# Uncharacterized protein (CGLD11), Arabidopsis thaliana [A8MQF3]

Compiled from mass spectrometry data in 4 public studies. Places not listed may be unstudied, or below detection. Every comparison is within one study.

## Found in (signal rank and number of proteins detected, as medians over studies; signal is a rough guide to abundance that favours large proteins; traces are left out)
rosette	rank 830 of 1600 (1 study)
seed	rank 3300 of 7800 (1 study)

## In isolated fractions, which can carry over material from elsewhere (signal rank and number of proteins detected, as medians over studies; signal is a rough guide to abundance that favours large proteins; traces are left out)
cell suspension culture, soluble fraction	rank 1600 of 6000 (1 study)

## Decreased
lincomycin vs untreated, in Col-0, in 6-day-old Arabidopsis thaliana Col-0 seedlings: 24× (n=3)
lincomycin vs untreated, in gun1-102 mutant, in 6-day-old Arabidopsis thaliana gun1-102 mutant seedlings: 12× (n=3)